thnsl2 (Threonine synthase-like 2), Danio rerio

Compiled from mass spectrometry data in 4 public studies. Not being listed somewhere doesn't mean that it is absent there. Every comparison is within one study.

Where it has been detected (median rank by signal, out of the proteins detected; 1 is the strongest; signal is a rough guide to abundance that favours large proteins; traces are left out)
• liver [#1200 of 5200 (1 study)]
• retina [#610 of 1300 (1 study)]
• ventricle [#2600 of 5000 (1 study)]
• atrium [#3200 of 5300 (1 study)]

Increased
• zebrafish PAC2 embryonic cell line cultured cells | day 14 (stationary phase) vs day 8 (exponential phase) | 1.8x (n=4)
• zebrafish PAC2 embryonic cell line cultured cells | day 28 (late stationary phase) vs day 4 (early exponential phase) | 2.5x (n=3)
• zebrafish PAC2 embryonic cell line cultured cells | day 18 (early stationary phase) vs day 7 (mid-exponential phase) | 2.8x (n=3)